== Polar metabolites in Mortierella alpina mycelia measured by GC-MS across five extraction solvents ==

Mortierella alpina is an oleaginous filamentous fungus used industrially to produce polyunsaturated fatty acids such as arachidonic acid. Mycelia from a pooled culture were collected by fast vacuum filtration, frozen in liquid nitrogen and ground. Portions were extracted with five solvent mixtures (MTBE/methanol/water, methanol/acetonitrile/water, two methanol/water ratios and ethanol/water). The extracts were then methoximated and silylated for gas chromatography–mass spectrometry. The values combine all five extraction methods, which differ in how well they recover each class of compound.

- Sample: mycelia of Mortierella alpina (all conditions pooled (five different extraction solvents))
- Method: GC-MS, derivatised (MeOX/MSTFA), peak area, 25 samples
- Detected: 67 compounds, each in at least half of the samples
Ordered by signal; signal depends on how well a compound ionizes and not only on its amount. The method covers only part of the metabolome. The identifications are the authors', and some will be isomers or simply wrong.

Phosphate; Alanine; Lysine; Glutamic acid; Ethanolamine; Glucose; Adenosine; Pyroglutamic acid; Glycerol 3-phosphate; GABA; Pyruvic acid; Succinic acid; Valine; Citric acid; Inositol monophosphate; Uridine; Palmitic acid; Fumaric acid; Leucine; Serine; Glucose 6-phosphate; Ornithine; 2-Oxoglutaric acid.
Citrulline; Isoleucine; Tyrosine; Oleic acid; Adenine; Uracil; Glucose 1-phosphate; Asparagine; Phosphoethanolamine; Tryptophan; beta-Alanine; Methyl phosphate; Glycine; myo-Inositol; Threonine; Putrescine; Fructose 6-phosphate; 2-Aminoadipic acid; Cysteine; Methionine; Arabitol; Phenylalanine; Lanosterol.
Aspartic acid; MG 18:1; Hydrocinnamic acid; Pantothenic acid; Trehalose; MG 16:0; Ribose; Glutathione; N-Acetylgalactosamine; 3-Phosphoglyceric acid; Ribulose 5-phosphate; Stearic acid; Ribose 5-phosphate; Urea; Glutaric acid; Linoleic acid; Glyceric acid; Malic acid; Spermidine; Tartaric acid; Gluconic acid.

Free amino acids, especially alanine, lysine and glutamic acid, rank high alongside glucose, ethanolamine and adenosine. Glycolytic and TCA-cycle intermediates such as pyruvic, succinic, citric and fumaric acids are also detected. The replicates are technical repeats split from a single pooled culture.